== Angiomotin (Amot), Rattus norvegicus ==

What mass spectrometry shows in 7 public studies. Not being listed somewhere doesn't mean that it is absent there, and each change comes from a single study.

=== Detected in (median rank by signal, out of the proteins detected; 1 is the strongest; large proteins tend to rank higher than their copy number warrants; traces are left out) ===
spinal cord | rank 1700 of 7100 (1 study)
cerebellum molecular layer | rank 3400 of 5100 (1 study)
heart primordium | rank 4100 of 7200 (1 study)

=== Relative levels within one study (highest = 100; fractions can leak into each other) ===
fractions of INS-1E cells: nucleus 100, whole 13, cytoplasm 11, membranes 6

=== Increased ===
1 day of differentiation vs undifferentiated myoblasts [membrane-enriched fraction of rat L6 myoblast cell line differentiated into myotubes]: 1.4-fold (n=3)
3 days of differentiation vs undifferentiated myoblasts [membrane-enriched fraction of rat L6 myoblast cell line differentiated into myotubes]: 1.4-fold (n=3)
7-day myotubes vs undifferentiated myoblasts [membrane-enriched fraction of rat L6 myoblast cell line differentiated into myotubes]: 1.5-fold (n=3)

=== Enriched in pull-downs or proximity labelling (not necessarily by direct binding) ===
AKAP2 immunoprecipitation vs control IgG [anti-AKAP2 immunoprecipitations from primary rat cardiac fibroblasts]: quantified only in AKAP2 IP (n=3)

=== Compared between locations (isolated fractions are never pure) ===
nucleus vs total lysate [Rattus norvegicus INS-1E cells]: 7.5-fold higher (n=3)

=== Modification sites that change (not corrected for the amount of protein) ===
S694 phosphorylation (D4A9Q2): TPA vs untreated [differentiated rat L6 myotubes]: 4.3-fold higher (n=3)
S694 phosphorylation (D4A9Q2): hyperosmotic stress vs untreated [differentiated rat L6 myotubes]: 2.2-fold higher (n=3)
S698 phosphorylation (D4A9Q2): hyperosmotic stress vs untreated [differentiated rat L6 myotubes]: 4.1-fold higher (n=3)